PF3D7_1440100 – Rad21/Rec8-like protein N-terminal domain-containing protein in Plasmodium falciparum

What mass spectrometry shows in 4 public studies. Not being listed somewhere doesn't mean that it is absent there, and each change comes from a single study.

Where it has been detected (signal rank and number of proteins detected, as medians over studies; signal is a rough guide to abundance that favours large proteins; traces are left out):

• asexual blood stage (Plasmodium falciparum with Homo sapiens) [no. 2300 of 5900 (1 study)]
• cultured cells [no. 2200 of 3800 (2 studies, 1600 to 2800)]
• gametocytes [no. 2700 of 4300 (1 study)]

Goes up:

• GD1 knockout vs wild type, day 3 — Plasmodium falciparum gametocytes in cultured human red blood cells — 2-fold (n=5)
• GD1 knockout vs wild type, day 5 — Plasmodium falciparum gametocytes in cultured human red blood cells — 1.6-fold (n=5)

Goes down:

• GID2 knockout vs wild type — Plasmodium falciparum parasites in cultured human red blood cells, whole cell lysate — 2-fold (n=5)
• DPL deletion vs wild type, day 6 — Plasmodium falciparum IGP2 gametocytes in cultured human red blood cells — 2.9-fold (n=4)
• DPL deletion vs wild type, day 9 — Plasmodium falciparum IGP2 gametocytes in cultured human red blood cells — 4.6-fold (n=4)
• DPL deletion vs wild type, day 12 — Plasmodium falciparum IGP2 gametocytes in cultured human red blood cells — 6.5-fold (n=4)

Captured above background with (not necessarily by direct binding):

• BDP1-GFP pull-down vs control beads — GFP-trap pull-downs from nuclear extract of mixed-stage asexual Plasmodium falciparum 3D7 parasites — 3.3-fold (n=4)